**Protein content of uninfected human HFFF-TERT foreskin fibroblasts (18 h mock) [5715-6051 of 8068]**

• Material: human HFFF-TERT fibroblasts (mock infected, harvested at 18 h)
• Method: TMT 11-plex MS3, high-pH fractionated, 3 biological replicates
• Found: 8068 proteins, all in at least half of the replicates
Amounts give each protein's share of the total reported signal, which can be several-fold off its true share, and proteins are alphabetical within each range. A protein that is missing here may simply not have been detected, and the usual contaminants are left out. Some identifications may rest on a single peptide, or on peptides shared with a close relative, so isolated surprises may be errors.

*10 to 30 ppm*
Gene,Accession,Name
ABCB6,Q9NP58,ATP-binding cassette sub-family B member 6
ABCB8,Q9NUT2,Mitochondrial potassium channel ATP-binding subunit
ABHD13,Q7L211,Protein ABHD13
ABL2,P42684,Tyrosine-protein kinase ABL2
ABLIM1,O14639,Actin-binding LIM protein 1
ABT1,Q9ULW3,Activator of basal transcription 1
ACD,Q96AP0,Adrenocortical dysplasia protein homolog
ACTR5,Q9H9F9,Actin-related protein 5
ADAMTS5,Q9UNA0,A disintegrin and metalloproteinase with thrombospondin motifs 5
ADAT1,Q9BUB4,tRNA-specific adenosine deaminase 1
ADM,P35318,Pro-adrenomedullin
AGTRAP,Q6RW13,Type-1 angiotensin II receptor-associated protein
AHR,P35869,Aryl hydrocarbon receptor
AKR1C3,P42330,Aldo-keto reductase family 1 member C3
AKTIP,Q9H8T0,AKT-interacting protein
ALKBH1,Q13686,Nucleic acid dioxygenase ALKBH1
ANK2,Q01484,Ankyrin-2
ANKIB1,Q9P2G1,Ankyrin repeat and IBR domain-containing protein 1
AP3M2,P53677,AP-3 complex subunit mu-2
AR,P10275,Androgen receptor
ARHGAP26,Q9UNA1,Rho GTPase-activating protein 26
ARHGAP28,Q9P2N2,Rho GTPase-activating protein 28
ARRB2,P32121,Beta-arrestin-2
ARSK,Q6UWY0,Arylsulfatase K
ASB8,Q9H765,Ankyrin repeat and SOCS box protein 8
ASXL1,Q8IXJ9,Polycomb group protein ASXL1
ATAD5,Q96QE3,ATPase family AAA domain-containing protein 5
ATP5F1D,P30049,"ATP synthase F(1) complex subunit delta, mitochondrial"
ATXN1L,P0C7T5,Ataxin-1-like
ATXN7L3B,Q96GX2,Ataxin-7-like protein 3B
AURKB,Q96GD4,Aurora kinase B
BAG1,Q99933,BAG family molecular chaperone regulator 1
BAG4,O95429,BAG family molecular chaperone regulator 4
BCL2L12,Q9HB09,Bcl-2-like protein 12
BCL7B,Q9BQE9,B-cell CLL/lymphoma 7 protein family member B
BCS1L,Q9Y276,Mitochondrial chaperone BCS1
BLM,P54132,RecQ-like DNA helicase BLM
BLOC1S2,Q6QNY1,Biogenesis of lysosome-related organelles complex 1 subunit 2
BRCA1,P38398,Breast cancer type 1 susceptibility protein
BRMS1L,Q5PSV4,Breast cancer metastasis-suppressor 1-like protein
BTBD2,Q9BX70,BTB/POZ domain-containing protein 2
BUB1,O43683,Mitotic checkpoint serine/threonine-protein kinase BUB1
C2CD2L,O14523,Phospholipid transfer protein C2CD2L
CACNB3,P54284,Voltage-dependent L-type calcium channel subunit beta-3
CCDC102A,Q96A19,Coiled-coil domain-containing protein 102A
CCDC117,Q8IWD4,Coiled-coil domain-containing protein 117
CCND1,P24385,G1/S-specific cyclin-D1
CDC20,Q12834,Cell division cycle protein 20 homolog
CDK17,Q00537,Cyclin-dependent kinase 17
CDK19,Q9BWU1,Cyclin-dependent kinase 19
CDK2AP2,O75956,Cyclin-dependent kinase 2-associated protein 2
CFAP36,Q96G28,Cilia- and flagella-associated protein 36
CHD5,Q8TDI0,Chromodomain-helicase-DNA-binding protein 5
CHKA,P35790,Choline kinase alpha
CHPF,Q8IZ52,Chondroitin sulfate synthase 2
CHST3,Q7LGC8,Carbohydrate sulfotransferase 3
CIBAR1,A1XBS5,CBY1-interacting BAR domain-containing protein 1
CKS1B,P61024,Cyclin-dependent kinases regulatory subunit 1
CLIC6,Q96NY7,Chloride intracellular channel protein 6
CLSPN,Q9HAW4,Claspin
CMC4,P56277,Cx9C motif-containing protein 4
CMSS1,Q9BQ75,Protein CMSS1
CNOT7,Q9UIV1,CCR4-NOT transcription complex subunit 7
COLGALT2,Q8IYK4,Procollagen galactosyltransferase 2
COPS7B,Q9H9Q2,COP9 signalosome complex subunit 7b
COX18,Q8N8Q8,"Cytochrome c oxidase assembly protein COX18, mitochondrial"
CPEB2,Q7Z5Q1,Cytoplasmic polyadenylation element-binding protein 2
CPNE7,Q9UBL6,Copine-7
CREB3L2,Q70SY1,Cyclic AMP-responsive element-binding protein 3-like protein 2
CST3,P01034,Cystatin-C
CTDNEP1,O95476,CTD nuclear envelope phosphatase 1
CTNNAL1,Q9UBT7,Alpha-catulin
CWC25,Q9NXE8,Pre-mRNA-splicing factor CWC25 homolog
CYLD,Q9NQC7,Ubiquitin carboxyl-terminal hydrolase CYLD
CYP27A1,Q02318,"Sterol 26-hydroxylase, mitochondrial"
CYTH1,Q15438,Cytohesin-1
DCAF11,Q8TEB1,DDB1- and CUL4-associated factor 11
DCUN1D4,Q92564,DCN1-like protein 4
DDHD2,O94830,Triacylglycerol hydrolase DDHD2
DDX55,Q8NHQ9,ATP-dependent RNA helicase DDX55
DDX59,Q5T1V6,Probable ATP-dependent RNA helicase DDX59
DENND5B,Q6ZUT9,DENN domain-containing protein 5B
DGKH,Q86XP1,Diacylglycerol kinase eta
DIXDC1,Q155Q3,Dixin
DPY19L4,Q7Z388,Probable C-mannosyltransferase DPY19L4
DPYD,Q12882,Dihydropyrimidine dehydrogenase [NADP(+)]
DYNLT3,P51808,Dynein light chain Tctex-type 3
EFS,O43281,Embryonal Fyn-associated substrate
EIF4EBP2,Q13542,Eukaryotic translation initiation factor 4E-binding protein 2
ELF2,Q15723,ETS-related transcription factor Elf-2
ELOF1,P60002,Transcription elongation factor 1 homolog
EPB41L3,Q9Y2J2,Band 4.1-like protein 3
EPHA4,P54764,Ephrin type-A receptor 4
ERGIC2,Q96RQ1,Endoplasmic reticulum-Golgi intermediate compartment protein 2
EXOSC4,Q9NPD3,Exosome complex component RRP41
EXT1,Q16394,Exostosin-1
EXTL3,O43909,Exostosin-like 3
FADD,Q13158,FAS-associated death domain protein
FAM234A,Q9H0X4,Protein FAM234A
FAM83G,A6ND36,Protein FAM83G
FAR2,Q96K12,Fatty acyl-CoA reductase 2
FBXW8,Q8N3Y1,F-box/WD repeat-containing protein 8
FCF1,Q9Y324,rRNA-processing protein FCF1 homolog
FEM1A,Q9BSK4,Protein fem-1 homolog A
FERRY3,Q9NQ89,Ferry endosomal RAB5 effector complex subunit 3
FGF1,P05230,Fibroblast growth factor 1
FIG4,Q92562,Polyphosphoinositide phosphatase
FKBPL,Q9UIM3,FK506-binding protein-like
FLAD1,Q8NFF5,FAD synthase
FOSL1,P15407,Fos-related antigen 1
FOXO3,O43524,Forkhead box protein O3
FOXP4,Q8IVH2,Forkhead box protein P4
FRS2,Q8WU20,Fibroblast growth factor receptor substrate 2
GADD45GIP1,Q8TAE8,Large ribosomal subunit protein mL64
GATC,O43716,"Glutamyl-tRNA(Gln) amidotransferase subunit C, mitochondrial"
GDAP1,Q8TB36,Ganglioside-induced differentiation-associated protein 1
GEMIN6,Q8WXD5,Gem-associated protein 6
GGNBP2,Q9H3C7,Gametogenetin-binding protein 2
GMIP,Q9P107,GEM-interacting protein
GNAI1,P63096,Guanine nucleotide-binding protein G(i) subunit alpha-1
GPN3,Q9UHW5,GPN-loop GTPase 3
GRK5,P34947,G protein-coupled receptor kinase 5
GTF2H5,Q6ZYL4,General transcription factor IIH subunit 5
GTSE1,Q9NYZ3,G2 and S phase-expressed protein 1
HAUS4,Q9H6D7,HAUS augmin-like complex subunit 4
HECW2,Q9P2P5,E3 ubiquitin-protein ligase HECW2
HIKESHI,Q53FT3,Protein Hikeshi
HK3,P52790,Hexokinase-3
HLA-F,P30511,"HLA class I histocompatibility antigen, alpha chain F"
IBA57,Q5T440,"Iron-sulfur cluster assembly factor IBA57, mitochondrial"
IDUA,P35475,Alpha-L-iduronidase
IFRD2,Q12894,Interferon-related developmental regulator 2
IFT140,Q96RY7,Intraflagellar transport protein 140 homolog
IFT22,Q9H7X7,Intraflagellar transport protein 22 homolog
IMPA2,O14732,Inositol monophosphatase 2
IRF2,P14316,Interferon regulatory factor 2
ISYNA1,Q9NPH2,Inositol-3-phosphate synthase 1
KCTD2,Q14681,BTB/POZ domain-containing protein KCTD2
KDM2B,Q8NHM5,Lysine-specific demethylase 2B
KLHL11,Q9NVR0,Kelch-like protein 11
KLHL29,Q96CT2,Kelch-like protein 29
LMAN2L,Q9H0V9,VIP36-like protein
LRP6,O75581,Low-density lipoprotein receptor-related protein 6
LRRC8C,Q8TDW0,Volume-regulated anion channel subunit LRRC8C
LTBR,P36941,Tumor necrosis factor receptor superfamily member 3
LYPLAL1,Q5VWZ2,Lysophospholipase-like protein 1
MACROD1,Q9BQ69,ADP-ribose glycohydrolase MACROD1
MAGI3,Q5TCQ9,"Membrane-associated guanylate kinase, WW and PDZ domain-containing protein 3"
MAML2,Q8IZL2,Mastermind-like protein 2
MAN1A1,P33908,"Mannosyl-oligosaccharide 1,2-alpha-mannosidase IA"
MAN2B2,Q9Y2E5,Epididymis-specific alpha-mannosidase
MANEA,Q5SRI9,"Glycoprotein endo-alpha-1,2-mannosidase"
MAP2K7,O14733,Dual specificity mitogen-activated protein kinase kinase 7
MAP6,Q96JE9,Microtubule-associated protein 6
MARCHF5,Q9NX47,E3 ubiquitin-protein ligase MARCHF5
MARCHF6,O60337,E3 ubiquitin-protein ligase MARCHF6
MCUB,Q9NWR8,"Calcium uniporter regulatory subunit MCUb, mitochondrial"
MEAF6,Q9HAF1,Chromatin modification-related protein MEAF6
MERTK,Q12866,Tyrosine-protein kinase Mer
METTL5,Q9NRN9,rRNA N(6)-adenosine-methyltransferase METTL5
MGAT4B,Q9UQ53,"Alpha-1,3-mannosyl-glycoprotein 4-beta-N-acetylglucosaminyltransferase B"
MIB2,Q96AX9,E3 ubiquitin-protein ligase MIB2
MICU3,Q86XE3,"Calcium uptake protein 3, mitochondrial"
MLST8,Q9BVC4,Target of rapamycin complex subunit LST8
MOB3A,Q96BX8,MOB kinase activator 3A
MRGBP,Q9NV56,MRG/MORF4L-binding protein
MRGPRF,Q96AM1,Mas-related G-protein coupled receptor member F
MRM1,Q6IN84,"rRNA methyltransferase 1, mitochondrial"
MRM3,Q9HC36,"rRNA methyltransferase 3, mitochondrial"
MRPL14,Q6P1L8,Large ribosomal subunit protein uL14m
MRPL35,Q9NZE8,Large ribosomal subunit protein bL35m
MSL1,Q68DK7,Male-specific lethal 1 homolog
MT-ATP8,P03928,ATP synthase F(0) complex subunit 8
MTFR1,Q15390,Mitochondrial fission regulator 1
MTMR14,Q8NCE2,"Phosphatidylinositol-3,5-bisphosphate 3-phosphatase MTMR14"
NADSYN1,Q6IA69,Glutamine-dependent NAD(+) synthetase
NAGLU,P54802,Alpha-N-acetylglucosaminidase
NCKIPSD,Q9NZQ3,NCK-interacting protein with SH3 domain
NDUFA3,O95167,NADH dehydrogenase [ubiquinone] 1 alpha subcomplex subunit 3
NDUFB7,P17568,NADH dehydrogenase [ubiquinone] 1 beta subcomplex subunit 7
NEB,P20929,Nebulin
NECAP1,Q8NC96,Adaptin ear-binding coat-associated protein 1
NEURL4,Q96JN8,Neuralized-like protein 4
NOTCH1,P46531,Neurogenic locus notch homolog protein 1
NR2F1,P10589,COUP transcription factor 1
NSD1,Q96L73,"Histone-lysine N-methyltransferase, H3 lysine-36 specific"
NXT2,Q9NPJ8,NTF2-related export protein 2
NYNRIN,Q9P2P1,Protein NYNRIN
PARP12,Q9H0J9,Protein mono-ADP-ribosyltransferase PARP12
PBLD,P30039,Phenazine biosynthesis-like domain-containing protein
PCBD1,P61457,Pterin-4-alpha-carbinolamine dehydratase
PCDHGB4,Q9UN71,Protocadherin gamma-B4
PDSS2,Q86YH6,All trans-polyprenyl-diphosphate synthase PDSS2
PDXP,Q96GD0,Chronophin
PEX1,O43933,Peroxisomal ATPase PEX1
PHF19,Q5T6S3,PHD finger protein 19
PHKG2,P15735,"Phosphorylase b kinase gamma catalytic chain, liver/testis isoform"
PI4K2B,Q8TCG2,Phosphatidylinositol 4-kinase type 2-beta
PIK3CD,O00329,"Phosphatidylinositol 4,5-bisphosphate 3-kinase catalytic subunit delta isoform"
PIP4K2A,P48426,Phosphatidylinositol 5-phosphate 4-kinase type-2 alpha
PKP4,Q99569,Plakophilin-4
PLD1,Q13393,Phospholipase D1
PLPP3,O14495,Phospholipid phosphatase 3
POLI,Q9UNA4,DNA polymerase iota
POLK,Q9UBT6,DNA polymerase kappa
POLR1F,Q3B726,DNA-directed RNA polymerase I subunit RPA43
POP4,O95707,Ribonuclease P protein subunit p29
POSTN,Q15063,Periostin
POT1,Q9NUX5,Protection of telomeres protein 1
PPFIA2,O75334,Liprin-alpha-2
PPP2R2D,Q66LE6,Serine/threonine-protein phosphatase 2A 55 kDa regulatory subunit B delta isoform
PPP2R5A,Q15172,Serine/threonine-protein phosphatase 2A 56 kDa regulatory subunit alpha isoform
PRICKLE2,Q7Z3G6,Prickle-like protein 2
PRORP,O15091,Mitochondrial ribonuclease P catalytic subunit
PRR11,Q96HE9,Proline-rich protein 11
PRTFDC1,Q9NRG1,Phosphoribosyltransferase domain-containing protein 1
PRUNE1,Q86TP1,Exopolyphosphatase PRUNE1
PSTPIP2,Q9H939,Proline-serine-threonine phosphatase-interacting protein 2
PTAR1,Q7Z6K3,Protein prenyltransferase alpha subunit repeat-containing protein 1
PTK2B,Q14289,Protein-tyrosine kinase 2-beta
PTPRJ,Q12913,Receptor-type tyrosine-protein phosphatase eta
PTS,Q03393,6-pyruvoyl tetrahydrobiopterin synthase
PUS7L,Q9H0K6,Pseudouridylate synthase PUS7L
RAB11FIP2,Q7L804,Rab11 family-interacting protein 2
RAB3D,O95716,Ras-related protein Rab-3D
RAD17,O75943,Cell cycle checkpoint protein RAD17
RALGAPA1,Q6GYQ0,Ral GTPase-activating protein subunit alpha-1
RAMAC,Q9BTL3,RNA guanine-N7 methyltransferase activating subunit
RASSF8,Q8NHQ8,Ras association domain-containing protein 8
RC3H2,Q9HBD1,Roquin-2
RGL2,O15211,Ral guanine nucleotide dissociation stimulator-like 2
RIN3,Q8TB24,Ras and Rab interactor 3
RNASEH1,O60930,Ribonuclease H1
RNF13,O43567,E3 ubiquitin-protein ligase RNF13
RNF167,Q9H6Y7,E3 ubiquitin-protein ligase RNF167
RNF181,Q9P0P0,E3 ubiquitin-protein ligase RNF181
ROR1,Q01973,Inactive tyrosine-protein kinase transmembrane receptor ROR1
RPS6KB1,P23443,Ribosomal protein S6 kinase beta-1
RRM2B,Q7LG56,Ribonucleoside-diphosphate reductase subunit M2 B
RSBN1,Q5VWQ0,Lysine-specific demethylase 9
RTN4IP1,Q8WWV3,"NAD(P)H oxidoreductase RTN4IP1, mitochondrial"
RWDD2B,P57060,RWD domain-containing protein 2B
S100A16,Q96FQ6,Protein S100-A16
SAP30,O75446,Histone deacetylase complex subunit SAP30
SAV1,Q9H4B6,Protein salvador homolog 1
SCAMP4,Q969E2,Secretory carrier-associated membrane protein 4
SCD5,Q86SK9,Stearoyl-CoA desaturase 5
SCLT1,Q96NL6,Sodium channel and clathrin linker 1
SCML2,Q9UQR0,Sex comb on midleg-like protein 2
SDCCAG8,Q86SQ7,Serologically defined colon cancer antigen 8
SDHAF4,Q5VUM1,"Succinate dehydrogenase assembly factor 4, mitochondrial"
SELENOO,Q9BVL4,"Protein adenylyltransferase SelO, mitochondrial"
SENP8,Q96LD8,Sentrin-specific protease 8
SERINC3,Q13530,Serine incorporator 3
SETD1B,Q9UPS6,Histone-lysine N-methyltransferase SETD1B
SGSH,P51688,N-sulphoglucosamine sulphohydrolase
SH3RF3,Q8TEJ3,E3 ubiquitin-protein ligase SH3RF3
SHPK,Q9UHJ6,Sedoheptulokinase
SIRT6,Q8N6T7,NAD-dependent protein deacylase sirtuin-6
SIX5,Q8N196,Homeobox protein SIX5
SKP2,Q13309,S-phase kinase-associated protein 2
SLC35E1,Q96K37,Solute carrier family 35 member E1
SLC39A7,Q92504,Zinc transporter SLC39A7
SLX9,Q9NSI2,Ribosome biogenesis protein SLX9 homolog
SMYD5,Q6GMV2,Protein-lysine N-trimethyltransferase SMYD5
SPINDOC,Q9BUA3,Spindlin interactor and repressor of chromatin-binding protein
SPIRE1,Q08AE8,Protein spire homolog 1
SSBP3,Q9BWW4,Single-stranded DNA-binding protein 3
STX10,O60499,Syntaxin-10
STX16,O14662,Syntaxin-16
SYDE1,Q6ZW31,Rho GTPase-activating protein SYDE1
TAF3,Q5VWG9,Transcription initiation factor TFIID subunit 3
TAF5L,O75529,TAF5-like RNA polymerase II p300/CBP-associated factor-associated factor 65 kDa subunit 5L
TAF6L,Q9Y6J9,TAF6-like RNA polymerase II p300/CBP-associated factor-associated factor 65 kDa subunit 6L
TAMM41,Q96BW9,"Phosphatidate cytidylyltransferase, mitochondrial"
TATDN3,Q17R31,Deoxyribonuclease TATDN3
TBC1D22A,Q8WUA7,TBC1 domain family member 22A
TBC1D7,Q9P0N9,TBC1 domain family member 7
TBPL1,P62380,TATA box-binding protein-like 1
TECPR1,Q7Z6L1,Tectonin beta-propeller repeat-containing protein 1
TFDP1,Q14186,Transcription factor Dp-1
TIMM17A,Q99595,Mitochondrial import inner membrane translocase subunit Tim17-A
TIMM21,Q9BVV7,Mitochondrial import inner membrane translocase subunit Tim21
TIMM23B,Q5SRD1,Mitochondrial import inner membrane translocase subunit Tim23B
TIMM29,Q9BSF4,Mitochondrial import inner membrane translocase subunit Tim29
TMED3,Q9Y3Q3,Transmembrane emp24 domain-containing protein 3
TMEM184C,Q9NVA4,Transmembrane protein 184C
TMEM201,Q5SNT2,Transmembrane protein 201
TMEM70,Q9BUB7,"Transmembrane protein 70, mitochondrial"
TMX4,Q9H1E5,Thioredoxin-related transmembrane protein 4
TNK2,Q07912,Activated CDC42 kinase 1
TOMM20,Q15388,Mitochondrial import receptor subunit TOM20 homolog
TOP3A,Q13472,DNA topoisomerase 3-alpha
TRAF3IP1,Q8TDR0,TRAF3-interacting protein 1
TRAPPC1,Q9Y5R8,Trafficking protein particle complex subunit 1
TRAPPC13,A5PLN9,Trafficking protein particle complex subunit 13
TRAPPC4,Q9Y296,Trafficking protein particle complex subunit 4
TRMT13,Q9NUP7,tRNA:m(4)X modification enzyme TRM13 homolog
TRO,Q12816,Trophinin
TRPC4,Q9UBN4,Short transient receptor potential channel 4
TSPYL1,Q9H0U9,Testis-specific Y-encoded-like protein 1
TTL,Q8NG68,Tubulin--tyrosine ligase
TUBA4A,P68366,Tubulin alpha-4A chain
TUBGCP6,Q96RT7,Gamma-tubulin complex component 6
TUFT1,Q9NNX1,Tuftelin
UBE2A,P49459,Ubiquitin-conjugating enzyme E2 A
UBE2T,Q9NPD8,Ubiquitin-conjugating enzyme E2 T
UBN1,Q9NPG3,Ubinuclein-1
UQCC1,Q9NVA1,Ubiquinol-cytochrome c reductase complex assembly factor 1
USP32,Q8NFA0,Ubiquitin carboxyl-terminal hydrolase 32
USP40,Q9NVE5,Ubiquitin carboxyl-terminal hydrolase 40
UXT,Q9UBK9,Protein UXT
VANGL1,Q8TAA9,Vang-like protein 1
VARS2,Q5ST30,"Valine--tRNA ligase, mitochondrial"
VEPH1,Q14D04,Ventricular zone-expressed PH domain-containing protein homolog 1
VEZT,Q9HBM0,Vezatin
VPS54,Q9P1Q0,Vacuolar protein sorting-associated protein 54
WASF3,Q9UPY6,Actin-binding protein WASF3
WDR20,Q8TBZ3,WD repeat-containing protein 20
WDR45,Q9Y484,WD repeat domain phosphoinositide-interacting protein 4
WWTR1,Q9GZV5,WW domain-containing transcription regulator protein 1
XPR1,Q9UBH6,Solute carrier family 53 member 1
YEATS4,O95619,YEATS domain-containing protein 4
YTHDF1,Q9BYJ9,YTH domain-containing family protein 1
ZBTB11,O95625,Zinc finger and BTB domain-containing protein 11
ZBTB14,O43829,Zinc finger and BTB domain-containing protein 14
ZBTB33,Q86T24,Transcriptional regulator Kaiso
ZCCHC17,Q9NP64,Zinc finger CCHC domain-containing protein 17
ZDHHC20,Q5W0Z9,Palmitoyltransferase ZDHHC20
ZDHHC6,Q9H6R6,Palmitoyltransferase ZDHHC6
ZER1,Q7Z7L7,Protein zer-1 homolog
ZHX1,Q9UKY1,Zinc fingers and homeoboxes protein 1
ZNF277,Q9NRM2,Zinc finger protein 277
ZNF703,Q9H7S9,Zinc finger protein 703
ZNF827,Q17R98,Zinc finger protein 827
ZNG1A,Q9BRT8,Zinc-regulated GTPase metalloprotein activator 1A
ZNHIT1,O43257,Zinc finger HIT domain-containing protein 1